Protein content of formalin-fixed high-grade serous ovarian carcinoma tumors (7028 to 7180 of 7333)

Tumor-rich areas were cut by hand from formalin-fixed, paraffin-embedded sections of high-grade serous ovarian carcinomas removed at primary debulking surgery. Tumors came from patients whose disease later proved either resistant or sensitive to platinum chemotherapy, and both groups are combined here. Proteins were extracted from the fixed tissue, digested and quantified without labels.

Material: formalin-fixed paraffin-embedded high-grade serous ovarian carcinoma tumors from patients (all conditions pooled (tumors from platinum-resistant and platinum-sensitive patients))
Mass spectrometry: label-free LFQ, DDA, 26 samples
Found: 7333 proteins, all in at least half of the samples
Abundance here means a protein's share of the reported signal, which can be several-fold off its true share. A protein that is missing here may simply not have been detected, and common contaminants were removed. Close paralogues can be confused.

Uncharacterized protein KIAA0513 (KIAA0513) [O60268]: 0.77 ppm, found in 13 of 26; Ephrin type-A receptor 1 (EPHA1) [P21709]: 0.77 ppm, found in 16 of 26; Kin of IRRE-like protein 2 (KIRREL2) [Q6UWL6]: 0.77 ppm, found in 15 of 26; Platelet-activating factor acetylhydrolase 2, cytoplasmic (PAFAH2) [Q99487]: 0.76 ppm, found in 15 of 26; Mastermind-like protein 1 (MAML1) [Q92585]: 0.76 ppm, found in 14 of 26; L-serine dehydratase/L-threonine deaminase (SDS) [P20132]: 0.76 ppm, found in 17 of 26; Collagen alpha-1(XXVI) chain (COL26A1) [Q96A83]: 0.76 ppm, found in 13 of 26; General transcription factor IIH subunit 5 (GTF2H5) [Q6ZYL4]: 0.76 ppm, found in 16 of 26; Dedicator of cytokinesis protein 5 (DOCK5) [Q9H7D0]: 0.76 ppm, found in 21 of 26; Tetraspanin-31 (TSPAN31) [Q12999]: 0.75 ppm, found in 14 of 26; Inositol-trisphosphate 3-kinase C (ITPKC) [Q96DU7]: 0.75 ppm, found in 25 of 26; TBC1 domain family member 20 (TBC1D20) [Q96BZ9]: 0.75 ppm, found in 18 of 26; RIMS-binding protein 2 (RIMBP2) [O15034]: 0.75 ppm, found in 15 of 26; Mannosyl-oligosaccharide 1,2-alpha-mannosidase IC (MAN1C1) [Q9NR34]: 0.75 ppm, found in 19 of 26; Equilibrative nucleobase transporter 1 (SLC43A3) [Q8NBI5]: 0.74 ppm, found in 21 of 26; Acyl-coenzyme A thioesterase THEM4 (THEM4) [Q5T1C6]: 0.74 ppm, found in 13 of 26; Cysteine-rich secretory protein 3 (CRISP3) [P54108]: 0.74 ppm, found in 20 of 26; Trimethylguanosine synthase (TGS1) [Q96RS0]: 0.74 ppm, found in 19 of 26; Forkhead box protein J2 (FOXJ2) [Q9P0K8]: 0.74 ppm, found in 20 of 26; BCL2/adenovirus E1B 19 kDa protein-interacting protein 3-like (BNIP3L) [O60238]: 0.73 ppm, found in 15 of 26; FGGY carbohydrate kinase domain-containing protein (FGGY) [Q96C11]: 0.73 ppm, found in 16 of 26; Sentrin-specific protease 1 (SENP1) [Q9P0U3]: 0.73 ppm, found in 19 of 26; Coiled-coil domain-containing protein 88B (CCDC88B) [A6NC98]: 0.73 ppm, found in 17 of 26.
Synemin (SYNM) [O15061]: 0.73 ppm, found in 20 of 26; KAT8 regulatory NSL complex subunit 3 (KANSL3) [Q9P2N6]: 0.73 ppm, found in 14 of 26; cAMP-dependent protein kinase type I-beta regulatory subunit (PRKAR1B) [P31321]: 0.73 ppm, found in 16 of 26; Transmembrane protein 238 (TMEM238) [C9JI98]: 0.73 ppm, found in 16 of 26; Lysine-specific demethylase RSBN1L (RSBN1L) [Q6PCB5]: 0.73 ppm, found in 15 of 26; Tyrosine-protein kinase Lck (LCK) [P06239]: 0.72 ppm, found in 13 of 26; Protein diaphanous homolog 3 (DIAPH3) [Q9NSV4]: 0.72 ppm, found in 14 of 26; Mannose-binding protein C (MBL2) [P11226]: 0.72 ppm, found in 13 of 26; Cyanocobalamin reductase / alkylcobalamin dealkylase (MMACHC) [Q9Y4U1]: 0.72 ppm, found in 14 of 26; ER membrane protein complex subunit 9 (EMC9) [Q9Y3B6]: 0.72 ppm, found in 18 of 26; Dual specificity mitogen-activated protein kinase kinase 5 (MAP2K5) [Q13163]: 0.71 ppm, found in 13 of 26; E3 ubiquitin-protein ligase Praja-1 (PJA1) [Q8NG27]: 0.71 ppm, found in 15 of 26; SEC14-like protein 2 (SEC14L2) [O76054]: 0.71 ppm, found in 13 of 26; GDP-fucose protein O-fucosyltransferase 4 (FUT11) [Q495W5]: 0.71 ppm, found in 16 of 26; Zinc finger protein 423 (ZNF423) [Q2M1K9]: 0.71 ppm, found in 14 of 26; E3 SUMO-protein ligase PIAS1 (PIAS1) [O75925]: 0.71 ppm, found in 23 of 26; Thioredoxin-interacting protein (TXNIP) [Q9H3M7]: 0.71 ppm, found in 16 of 26; Small G protein signaling modulator 3 (SGSM3) [Q96HU1]: 0.71 ppm, found in 19 of 26; Metalloendopeptidase OMA1, mitochondrial (OMA1) [Q96E52]: 0.71 ppm, found in 17 of 26; Sodium-dependent multivitamin transporter (SLC5A6) [Q9Y289]: 0.7 ppm, found in 17 of 26; Mitogen-activated protein kinase kinase kinase kinase 2 (MAP4K2) [Q12851]: 0.7 ppm, found in 18 of 26; 1-acylglycerol-3-phosphate O-acyltransferase ABHD5 (ABHD5) [Q8WTS1]: 0.7 ppm, found in 17 of 26; Unconventional myosin-XIX (MYO19) [Q96H55]: 0.7 ppm, found in 20 of 26.
DNA-binding protein inhibitor ID-4 (ID4) [P47928]: 0.7 ppm, found in 13 of 26; Hephaestin (HEPH) [Q9BQS7]: 0.69 ppm, found in 15 of 26; Zinc finger and BTB domain-containing protein 2 (ZBTB2) [Q8N680]: 0.69 ppm, found in 16 of 26; Torsin-2A (TOR2A) [Q5JU69]: 0.69 ppm, found in 14 of 26; Peroxisomal leader peptide-processing protease (TYSND1) [Q2T9J0]: 0.69 ppm, found in 18 of 26; Cytochrome P450 2U1 (CYP2U1) [Q7Z449]: 0.68 ppm, found in 17 of 26; Ras-related protein Rab-19 (RAB19) [A4D1S5]: 0.68 ppm, found in 16 of 26; Alpha-2-macroglobulin-like protein 1 (A2ML1) [A8K2U0]: 0.68 ppm, found in 19 of 26; Uroplakin-3b-like protein 1 (UPK3BL1/UPK3BL2) [B0FP48]: 0.68 ppm, found in 18 of 26; Sister chromatid cohesion protein DCC1 (DSCC1) [Q9BVC3]: 0.68 ppm, found in 17 of 26; Glucose-fructose oxidoreductase domain-containing protein 1 (GFOD1) [Q9NXC2]: 0.68 ppm, found in 19 of 26; Cytochrome c oxidase assembly protein COX18, mitochondrial (COX18) [Q8N8Q8]: 0.68 ppm, found in 13 of 26; Zinc finger Y-chromosomal protein (ZFY/ZFX) [P08048]: 0.68 ppm, found in 14 of 26; Seipin (BSCL2) [Q96G97]: 0.67 ppm, found in 14 of 26; Rab-3A-interacting protein (RAB3IP) [Q96QF0]: 0.67 ppm, found in 16 of 26; Protein rogdi homolog (ROGDI) [Q9GZN7]: 0.67 ppm, found in 13 of 26; Homeobox protein EMX2 (EMX2) [Q04743]: 0.67 ppm, found in 17 of 26; ETS homologous factor (EHF) [Q9NZC4]: 0.67 ppm, found in 14 of 26; Polyamine-transporting ATPase 13A3 (ATP13A3) [Q9H7F0]: 0.67 ppm, found in 22 of 26; RCC1 domain-containing protein 1 (RCCD1) [A6NED2]: 0.67 ppm, found in 22 of 26; cAMP-responsive element modulator (CREM) [Q03060]: 0.67 ppm, found in 16 of 26; Breast cancer metastasis-suppressor 1-like protein (BRMS1L) [Q5PSV4]: 0.66 ppm, found in 17 of 26; Sp110 nuclear body protein (SP110) [Q9HB58]: 0.66 ppm, found in 14 of 26.
Cilia- and flagella-associated protein 36 (CFAP36) [Q96G28]: 0.66 ppm, found in 14 of 26; Dipeptidase 1 (DPEP1) [P16444]: 0.66 ppm, found in 14 of 26; Prostatic acid phosphatase (ACP3) [P15309]: 0.66 ppm, found in 19 of 26; Apoptosis-stimulating of p53 protein 1 (PPP1R13B) [Q96KQ4]: 0.66 ppm, found in 16 of 26; Ribosome production factor 1 (RPF1) [Q9H9Y2]: 0.66 ppm, found in 17 of 26; Rho GTPase-activating protein 15 (ARHGAP15) [Q53QZ3]: 0.66 ppm, found in 14 of 26; Neuroserpin (SERPINI1) [Q99574]: 0.65 ppm, found in 18 of 26; DNA polymerase epsilon subunit 4 (POLE4) [Q9NR33]: 0.65 ppm, found in 21 of 26; Polycomb group RING finger protein 1 (PCGF1) [Q9BSM1]: 0.65 ppm, found in 17 of 26; Chloride intracellular channel protein 6 (CLIC6) [Q96NY7]: 0.65 ppm, found in 19 of 26; Chromodomain-helicase-DNA-binding protein 1 (CHD1) [O14646]: 0.64 ppm, found in 15 of 26; Fucose mutarotase (FUOM) [A2VDF0]: 0.64 ppm, found in 17 of 26; 18S rRNA aminocarboxypropyltransferase (TSR3) [Q9UJK0]: 0.64 ppm, found in 20 of 26; Sialic acid-binding Ig-like lectin 5 (SIGLEC5/SIGLEC14) [O15389]: 0.64 ppm, found in 17 of 26; Phosphatidylinositol N-acetylglucosaminyltransferase subunit Q (PIGQ) [Q9BRB3]: 0.64 ppm, found in 16 of 26; Carnosine N-methyltransferase (CARNMT1) [Q8N4J0]: 0.64 ppm, found in 16 of 26; INO80 complex subunit C (INO80C) [Q6PI98]: 0.64 ppm, found in 13 of 26; Protein FAM76A (FAM76A) [Q8TAV0]: 0.64 ppm, found in 17 of 26; Bis(5'-adenosyl)-triphosphatase ENPP4 (ENPP4) [Q9Y6X5]: 0.63 ppm, found in 17 of 26; Protein-glucosylgalactosylhydroxylysine glucosidase (PGGHG) [Q32M88]: 0.63 ppm, found in 15 of 26; GRB2-related adapter protein 2 (GRAP2) [O75791]: 0.63 ppm, found in 14 of 26; H/ACA ribonucleoprotein complex non-core subunit NAF1 (NAF1) [Q96HR8]: 0.63 ppm, found in 24 of 26; Transmembrane protein 59 (TMEM59) [Q9BXS4]: 0.63 ppm, found in 13 of 26.
MLX-interacting protein (MLXIP) [Q9HAP2]: 0.63 ppm, found in 17 of 26; RNA/RNP complex-1-interacting phosphatase (DUSP11) [O75319]: 0.63 ppm, found in 13 of 26; Immunoglobulin heavy variable 3-73 (IGHV3-73) [A0A0B4J1V6]: 0.63 ppm, found in 14 of 26; Splicing factor YJU2 (YJU2) [Q9BW85]: 0.62 ppm, found in 14 of 26; Immunoglobulin kappa variable 3-15 (IGKV3-15) [P01624]: 0.62 ppm, found in 14 of 26; Non-secretory ribonuclease (RNASE2) [P10153]: 0.62 ppm, found in 20 of 26; Optic atrophy 3 protein (OPA3) [Q9H6K4]: 0.62 ppm, found in 22 of 26; Inositol polyphosphate 4-phosphatase type II (INPP4B) [O15327]: 0.62 ppm, found in 15 of 26; HLA class II histocompatibility antigen, DQ alpha 1 chain (HLA-DQA1) [P01909]: 0.62 ppm, found in 13 of 26; R3H domain-containing protein 2 (R3HDM2) [Q9Y2K5]: 0.61 ppm, found in 17 of 26; S-phase kinase-associated protein 2 (SKP2) [Q13309]: 0.61 ppm, found in 16 of 26; Tetratricopeptide repeat, ankyrin repeat and coiled-coil containing 2 (TANC2) [J3QQY7]: 0.61 ppm, found in 15 of 26; Tumor necrosis factor receptor superfamily member 11B (TNFRSF11B) [O00300]: 0.61 ppm, found in 17 of 26; PPP2R1A-PPP2R2A-interacting phosphatase regulator 1 (PABIR1) [Q96E09]: 0.61 ppm, found in 17 of 26; 6-phosphofructo-2-kinase/fructose-2,6-bisphosphatase 4 (PFKFB4) [Q16877]: 0.61 ppm, found in 13 of 26; Frizzled-7 (FZD7) [O75084]: 0.61 ppm, found in 16 of 26; DNA topoisomerase 3-alpha (TOP3A) [Q13472]: 0.6 ppm, found in 19 of 26; Endonuclease/exonuclease/phosphatase family domain-containing protein 1 (EEPD1) [Q7L9B9]: 0.6 ppm, found in 14 of 26; Rho family-interacting cell polarization regulator 2 (RIPOR2) [Q9Y4F9]: 0.6 ppm, found in 16 of 26; Suppressor of fused homolog (SUFU) [Q9UMX1]: 0.6 ppm, found in 17 of 26; Zinc finger protein 608 (ZNF608) [Q9ULD9]: 0.6 ppm, found in 15 of 26; IQ calmodulin-binding motif-containing protein 1 (IQCB1) [Q15051]: 0.6 ppm, found in 19 of 26; Protein spire homolog 1 (SPIRE1) [Q08AE8]: 0.6 ppm, found in 15 of 26.
Dyslexia-associated protein KIAA0319-like protein (KIAA0319L) [Q8IZA0]: 0.6 ppm, found in 13 of 26; Fermitin family homolog 1 (FERMT1) [Q9BQL6]: 0.59 ppm, found in 14 of 26; Protein Daple (CCDC88C) [Q9P219]: 0.59 ppm, found in 14 of 26; Maternal embryonic leucine zipper kinase (MELK) [Q14680]: 0.59 ppm, found in 16 of 26; BRCA1-A complex subunit Abraxas 1 (ABRAXAS1) [Q6UWZ7]: 0.59 ppm, found in 14 of 26; Guided entry of tail-anchored proteins factor 1 (GET1) [O00258]: 0.59 ppm, found in 15 of 26; Proteoglycan 3 (PRG3) [Q9Y2Y8]: 0.58 ppm, found in 16 of 26; Inhibitor of growth protein 1 (ING1) [Q9UK53]: 0.58 ppm, found in 19 of 26; Claudin-1 (CLDN1) [O95832]: 0.58 ppm, found in 13 of 26; Secernin-3 (SCRN3) [Q0VDG4]: 0.58 ppm, found in 15 of 26; Probable ATP-dependent RNA helicase DDX59 (DDX59) [Q5T1V6]: 0.58 ppm, found in 17 of 26; ER degradation-enhancing alpha-mannosidase-like protein 3 (EDEM3) [Q9BZQ6]: 0.57 ppm, found in 17 of 26; Transforming growth factor beta-2 proprotein (TGFB2) [P61812]: 0.57 ppm, found in 13 of 26; Immunoglobulin lambda variable 3-10 (IGLV3-10) [A0A075B6K4]: 0.57 ppm, found in 15 of 26; Segment polarity protein dishevelled homolog DVL-1 (DVL1/DVL1P1) [O14640]: 0.56 ppm, found in 15 of 26; Zinc finger FYVE domain-containing protein 1 (ZFYVE1) [Q9HBF4]: 0.56 ppm, found in 21 of 26; Regulator of G-protein signaling 14 (RGS14) [O43566]: 0.56 ppm, found in 15 of 26; Transcriptional regulator Kaiso (ZBTB33) [Q86T24]: 0.56 ppm, found in 19 of 26; Galactose-3-O-sulfotransferase 2 (GAL3ST2) [Q9H3Q3]: 0.56 ppm, found in 18 of 26; Ectonucleoside triphosphate diphosphohydrolase 6 (ENTPD6) [O75354]: 0.55 ppm, found in 13 of 26; Interferon regulatory factor 4 (IRF4) [Q15306]: 0.55 ppm, found in 13 of 26; DNA-binding protein SMUBP-2 (IGHMBP2) [P38935]: 0.55 ppm, found in 22 of 26; Protein lin-54 homolog (LIN54) [Q6MZP7]: 0.55 ppm, found in 19 of 26.
DENN domain-containing protein 5B (DENND5B) [Q6ZUT9]: 0.55 ppm, found in 15 of 26; E3 ubiquitin-protein ligase SH3RF1 (SH3RF1) [Q7Z6J0]: 0.55 ppm, found in 16 of 26; Genetic suppressor element 1 (GSE1) [Q14687]: 0.55 ppm, found in 17 of 26; Kidney mitochondrial carrier protein 1 (SLC25A30) [Q5SVS4]: 0.55 ppm, found in 18 of 26; Calcium-binding protein 39-like (CAB39L) [Q9H9S4]: 0.55 ppm, found in 14 of 26; DNA excision repair protein ERCC-6-like (ERCC6L) [Q2NKX8]: 0.55 ppm, found in 17 of 26; Oxysterol-binding protein-related protein 5 (OSBPL5) [Q9H0X9]: 0.54 ppm, found in 15 of 26; Ras-related protein Rab-30 (RAB30) [Q15771]: 0.54 ppm, found in 14 of 26; Septin-4 (SEPTIN4) [O43236]: 0.54 ppm, found in 15 of 26; FUN14 domain-containing protein 1 (FUNDC1) [Q8IVP5]: 0.54 ppm, found in 16 of 26; Methionyl-tRNA formyltransferase, mitochondrial (MTFMT) [Q96DP5]: 0.54 ppm, found in 19 of 26; Folylpolyglutamate synthase, mitochondrial (FPGS) [Q05932]: 0.54 ppm, found in 15 of 26; Ubiquitin carboxyl-terminal hydrolase 30 (USP30) [Q70CQ3]: 0.53 ppm, found in 14 of 26; Uncharacterized protein C14orf119 (C14orf119) [Q9NWQ9]: 0.53 ppm, found in 13 of 26; RING finger and SPRY domain-containing protein 1 (RSPRY1) [Q96DX4]: 0.53 ppm, found in 20 of 26.